== Caenorhabditis elegans lpd-5 – NADH dehydrogenase [ubiquinone] iron-sulfur protein 4, mitochondrial [Q9N4L8] ==

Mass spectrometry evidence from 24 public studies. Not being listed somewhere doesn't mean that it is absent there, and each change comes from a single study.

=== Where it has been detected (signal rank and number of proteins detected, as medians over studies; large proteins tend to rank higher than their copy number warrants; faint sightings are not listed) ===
- whole animal: #580 of 5000 (3 studies, 470 to 1300)
- whole organism: #580 of 3800 (7 studies, 120 to 1300)
- whole body: #760 of 5100 (5 studies, 370 to 980)
- intestine: #640 of 2100 (1 study)
- L4 larva: #580 of 1700 (1 study)
- young adult: #1100 of 4900 (3 studies, 700 to 2200)
- gonad: #820 of 2500 (1 study)
- germline: #460 of 720 (1 study)
- dauer larva: #980 of 3100 (1 study)
- adult worm: #860 of 2100 (1 study)
- larva: #1100 of 3300 (1 study)

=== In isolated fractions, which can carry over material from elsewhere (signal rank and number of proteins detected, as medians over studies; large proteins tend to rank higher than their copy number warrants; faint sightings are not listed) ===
- whole animal, polysomes: #210 of 2900 (1 study)
- larva, soluble fraction: #220 of 790 (1 study)

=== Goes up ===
- day 5 vs day 1 of adulthood, wild type [whole adult C. elegans worms]: 1.6× (n=4)
- daf-2(e1370) vs wild type, both at day 15 of adulthood [whole adult C. elegans worms]: 2.4× (n=4)

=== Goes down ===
- adult day 10 vs adult day 1 [single whole adult Caenorhabditis elegans worms]: 1.8× (n=10)
- adult day 10 vs adult day 5 [single whole adult Caenorhabditis elegans worms]: 1.6× (n=10)
- day 15 vs day 1 of adulthood, wild type [whole adult C. elegans worms]: 1.7× (n=4)

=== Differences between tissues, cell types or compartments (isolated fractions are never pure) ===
- gonad vs intestine, tissue pooled from five worms [Caenorhabditis elegans]: 3.2× lower (n=4)
- gonad vs intestine [Caenorhabditis elegans]: 2.3× lower (n=3)